# annexin A7 isoform X2 (XP_001927837.1), Sus scrofa

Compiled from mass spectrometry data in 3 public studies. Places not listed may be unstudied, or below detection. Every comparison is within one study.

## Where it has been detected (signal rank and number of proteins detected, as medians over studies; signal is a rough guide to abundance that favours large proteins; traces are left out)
- muscle satellite cells [rank 300 of 2700 (1 study)]
- skeletal muscle [rank 510 of 1800 (2 studies, 440 to 580)]
- triceps brachii muscle [rank 390 of 950 (1 study)]
- biceps femoris muscle [rank 390 of 910 (1 study)]
- heart [rank 750 of 1700 (1 study)]
- skeletal muscle (upper arm) [rank 780 of 1600 (1 study)]
- skeletal muscle (thigh) [rank 940 of 1700 (1 study)]